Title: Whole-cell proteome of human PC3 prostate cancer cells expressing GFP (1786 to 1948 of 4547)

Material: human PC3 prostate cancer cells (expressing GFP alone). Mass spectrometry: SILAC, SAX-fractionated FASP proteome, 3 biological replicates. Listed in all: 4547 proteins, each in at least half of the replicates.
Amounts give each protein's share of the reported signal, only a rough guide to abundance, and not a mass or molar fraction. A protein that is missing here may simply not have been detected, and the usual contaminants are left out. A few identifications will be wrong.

Armadillo repeat-containing X-linked protein 3 (ARMCX3): 48 ppm; Wolframin (WFS1): 48 ppm; Transport and Golgi organization protein 1 homolog (MIA3): 48 ppm; Lamina-associated polypeptide 2, isoform alpha (TMPO): 48 ppm; PALM2-AKAP2 fusion protein (PALM2AKAP2): 47 ppm; Protein transport protein Sec16A (SEC16A): 47 ppm; Threonine--tRNA ligase, mitochondrial (TARS2): 47 ppm; Golgi-specific brefeldin A-resistance guanine nucleotide exchange factor 1 (GBF1): 47 ppm; U6 snRNA-associated Sm-like protein LSm8 (LSM8): 47 ppm; MKI67 FHA domain-interacting nucleolar phosphoprotein (NIFK): 47 ppm; Probable rRNA-processing protein EBP2 (EBNA1BP2): 47 ppm; Tumor susceptibility gene 101 protein (TSG101): 47 ppm; UDP-glucose 4-epimerase (GALE): 47 ppm; Small ribosomal subunit protein mS40 (MRPS18B): 47 ppm.
Telomerase RNA component interacting RNase (TRIR): 47 ppm; Coiled-coil domain-containing protein 50 (CCDC50): 47 ppm; Nucleobindin-1 (NUCB1): 47 ppm; Transcription factor BTF3 homolog 4 (BTF3L4): 47 ppm, detected in 2 of 3; Suppressor of SWI4 1 homolog (PPAN): 47 ppm; UBX domain-containing protein 1 (UBXN1): 47 ppm; Actin-related protein 2/3 complex subunit 1A (ARPC1A): 47 ppm; E3 ubiquitin-protein ligase UHRF1 (UHRF1): 47 ppm; Probable cytosolic iron-sulfur protein assembly protein CIAO1 (CIAO1): 47 ppm; C-terminal-binding protein 1 (CTBP1): 47 ppm; CAP-Gly domain-containing linker protein 1 (CLIP1): 47 ppm; Exocyst complex component 7 (EXOC7): 47 ppm; Guanine nucleotide-binding protein subunit alpha-11 (GNA11): 46 ppm; Peptidyl-prolyl cis-trans isomerase NIMA-interacting 4 (PIN4): 46 ppm.
WD repeat-containing protein 5 (WDR5): 46 ppm; Monocarboxylate transporter 1 (SLC16A1): 46 ppm; GRB10-interacting GYF protein 2 (GIGYF2): 46 ppm; Ubiquitin carboxyl-terminal hydrolase 10 (USP10): 46 ppm; CCA tRNA nucleotidyltransferase 1, mitochondrial (TRNT1): 46 ppm; LisH domain-containing protein ARMC9 (ARMC9): 46 ppm; Signal recognition particle 19 kDa protein (SRP19): 46 ppm; COP9 signalosome complex subunit 6 (COPS6): 46 ppm; Histone-binding protein RBBP4 (RBBP4): 46 ppm; Cytoplasmic aconitate hydratase (ACO1): 46 ppm; Zinc finger protein ZPR1 (ZPR1): 46 ppm; Golgin subfamily A member 4 (GOLGA4): 46 ppm; Lysophosphatidic acid phosphatase type 6 (ACP6): 46 ppm; Endoplasmic reticulum membrane protein complex subunit 7 (EMC7): 46 ppm.
Nucleolar protein 16 (NOP16): 46 ppm; Tubulin beta-2A chain (TUBB2A): 45 ppm; Cysteine-rich protein 2 (CRIP2): 45 ppm; Phosphatidylinositol-binding clathrin assembly protein (PICALM): 45 ppm; SURP and G-patch domain-containing protein 2 (SUGP2): 45 ppm; Isocitrate dehydrogenase [NAD] subunit gamma, mitochondrial (IDH3G): 45 ppm; ATP-dependent RNA helicase DDX54 (DDX54): 45 ppm; Dr1-associated corepressor (DRAP1): 45 ppm; Cohesin subunit SA-2 (STAG2): 45 ppm; E3 ubiquitin-protein ligase listerin (LTN1): 45 ppm; 5-hydroxymethyl-dUMP N-hydrolase (DNPH1): 45 ppm; Peroxisomal membrane protein 11B (PEX11B): 45 ppm; RNA-binding protein 28 (RBM28): 45 ppm; Eukaryotic translation initiation factor 2D (EIF2D): 45 ppm.
Ergosterol biosynthetic protein 28 homolog (ERG28): 45 ppm; Importin subunit alpha-7 (KPNA6/KPNA5): 45 ppm; Core-binding factor subunit beta (CBFB): 45 ppm; Lysine-specific histone demethylase 1A (KDM1A): 45 ppm; Serine/threonine-protein phosphatase 2A 56 kDa regulatory subunit delta isoform (PPP2R5D): 45 ppm; NADH dehydrogenase [ubiquinone] 1 beta subcomplex subunit 11, mitochondrial (NDUFB11): 45 ppm; DNA-directed RNA polymerase I subunit RPA1 (POLR1A): 44 ppm; Small ribosomal subunit protein mS22 (MRPS22): 44 ppm; Ragulator complex protein LAMTOR5 (LAMTOR5): 44 ppm; Leucine--tRNA ligase, mitochondrial (LARS2): 44 ppm; Phosphoribosyl pyrophosphate synthase-associated protein 1 (PRPSAP1): 44 ppm; Lysosomal alpha-mannosidase (MAN2B1): 44 ppm; U3 small nucleolar RNA-interacting protein 2 (RRP9): 44 ppm; Nucleolar protein 3 (NOL3): 44 ppm.
Cysteine desulfurase (NFS1): 44 ppm; Programmed cell death protein 10 (PDCD10): 44 ppm; Large ribosomal subunit protein mL38 (MRPL38): 44 ppm; Ribosomal protein uL30-like (RPL7L1): 43 ppm; ADP-ribosylation factor GTPase-activating protein 1 (ARFGAP1): 43 ppm; Signal recognition particle receptor subunit alpha (SRPRA): 43 ppm; Actin-binding protein WASF2 (WASF2): 43 ppm; FAD synthase (FLAD1): 43 ppm; CD320 antigen (CD320): 43 ppm; Ubiquitin carboxyl-terminal hydrolase 24 (USP24): 43 ppm; Sphingomyelin synthase-related protein 1 (SAMD8): 43 ppm; LRP chaperone MESD (MESD): 43 ppm; Transcriptional regulator QRICH1 (QRICH1): 43 ppm; Pleiotropic regulator 1 (PLRG1): 43 ppm.
Hydroxymethylglutaryl-CoA synthase, cytoplasmic (HMGCS1): 43 ppm; Histone acetyltransferase type B catalytic subunit (HAT1): 43 ppm; Band 4.1-like protein 3 (EPB41L3): 42 ppm; OCIA domain-containing protein 1 (OCIAD1): 42 ppm; Core histone macro-H2A.2 (MACROH2A2): 42 ppm; CD81 antigen (CD81): 42 ppm; Serine/threonine-protein phosphatase 2B catalytic subunit beta isoform (PPP3CB): 42 ppm; Palmitoyl-protein thioesterase 1 (PPT1): 42 ppm; Centrosomal protein of 170 kDa (CEP170): 42 ppm; Replication factor C subunit 2 (RFC2): 42 ppm; Myosin-10 (MYH10): 42 ppm; U4/U6 small nuclear ribonucleoprotein Prp3 (PRPF3): 42 ppm; Stromal membrane-associated protein 2 (SMAP2): 42 ppm; Cathepsin Z (CTSZ): 42 ppm.
Enolase-phosphatase E1 (ENOPH1): 42 ppm; Unconventional myosin-Ie (MYO1E): 42 ppm; Putative E3 ubiquitin-protein ligase UBR7 (UBR7): 42 ppm; Replication factor C subunit 5 (RFC5): 42 ppm; Gamma-glutamyl hydrolase (GGH): 42 ppm; CD9 antigen (CD9): 42 ppm; Muscleblind-like protein 1 (MBNL1/MBNL2): 42 ppm; KH domain-containing RNA-binding protein QKI (QKI): 42 ppm; Nuclear cap-binding protein subunit 2 (NCBP2): 42 ppm; Ribosome production factor 2 homolog (RPF2): 42 ppm; Chromatin target of PRMT1 protein (CHTOP): 42 ppm; Golgi SNAP receptor complex member 2 (GOSR2): 42 ppm; Thioredoxin, mitochondrial (TXN2): 42 ppm; Tubulin beta-4A chain (TUBB4A): 42 ppm.
Vasodilator-stimulated phosphoprotein (VASP): 42 ppm; Acetyl-coenzyme A synthetase, cytoplasmic (ACSS2): 42 ppm; Dynactin subunit 3 (DCTN3): 42 ppm; Nuclear pore membrane glycoprotein 210 (NUP210): 42 ppm; Transforming acidic coiled-coil-containing protein 1 (TACC1): 42 ppm; tRNA (adenine(58)-N(1))-methyltransferase non-catalytic subunit TRM6 (TRMT6): 41 ppm; U3 small nucleolar RNA-associated protein 18 homolog (UTP18): 41 ppm; Reactive oxygen species modulator 1 (ROMO1): 41 ppm; RNA-binding protein Musashi homolog 2 (MSI2): 41 ppm; Acyl-coenzyme A thioesterase 1 (ACOT1/ACOT2): 41 ppm; Actin-related protein 2/3 complex subunit 5-like protein (ARPC5L): 41 ppm; Translational activator of cytochrome c oxidase 1 (TACO1): 41 ppm; Adenosine 5'-monophosphoramidase HINT2 (HINT2): 41 ppm; ATP-dependent RNA helicase DDX42 (DDX42): 41 ppm.
THO complex subunit 4 (ALYREF): 41 ppm, detected in 2 of 3; Isocitrate dehydrogenase [NAD] subunit alpha, mitochondrial (IDH3A): 41 ppm; Ras GTPase-activating protein 1 (RASA1): 41 ppm; CLIP-associating protein 1 (CLASP1): 41 ppm; Cullin-3 (CUL3): 41 ppm; Glycogen [starch] synthase, muscle (GYS1): 41 ppm; Nucleus accumbens-associated protein 1 (NACC1): 41 ppm; Neuroplastin (NPTN): 41 ppm; Metaxin-1 (MTX1): 41 ppm; Prostaglandin reductase 1 (PTGR1): 40 ppm; Centrin-2 (CETN2): 40 ppm; Golgi apparatus protein 1 (GLG1): 40 ppm; Zinc finger FYVE domain-containing protein 1 (ZFYVE1): 40 ppm; DNA polymerase delta subunit 2 (POLD2): 40 ppm.
Ras-related protein Rab-12 (RAB12): 40 ppm; 60S ribosome subunit biogenesis protein NIP7 homolog (NIP7): 40 ppm; SNW domain-containing protein 1 (SNW1): 40 ppm; cAMP-dependent protein kinase catalytic subunit alpha (PRKACA): 40 ppm; Cullin-5 (CUL5): 40 ppm; NAD-dependent malic enzyme, mitochondrial (ME2): 40 ppm; Bcl-2-associated transcription factor 1 (BCLAF1): 40 ppm; Lanosterol 14-alpha demethylase (CYP51A1): 40 ppm; U3 small nucleolar RNA-associated protein 14 homolog A (UTP14A): 40 ppm; Protein HGH1 homolog (HGH1): 40 ppm; Nuclear pore complex protein Nup153 (NUP153): 40 ppm; Galectin-3-binding protein (LGALS3BP): 40 ppm; Golgin subfamily B member 1 (GOLGB1): 40 ppm; Large ribosomal subunit protein bL19m (MRPL19): 40 ppm.
Oxysterol-binding protein-related protein 1 (OSBPL1A): 40 ppm; Pyridoxal phosphate homeostasis protein (PLPBP): 40 ppm; Cartilage-associated protein (CRTAP): 40 ppm; Transducin beta-like protein 3 (TBL3): 39 ppm; Queuine tRNA-ribosyltransferase catalytic subunit 1 (QTRT1): 39 ppm; Conserved oligomeric Golgi complex subunit 3 (COG3): 39 ppm; Intraflagellar transport protein 27 homolog (IFT27): 39 ppm; Deoxyribonuclease TATDN1 (TATDN1): 39 ppm; RRP15-like protein (RRP15): 39 ppm.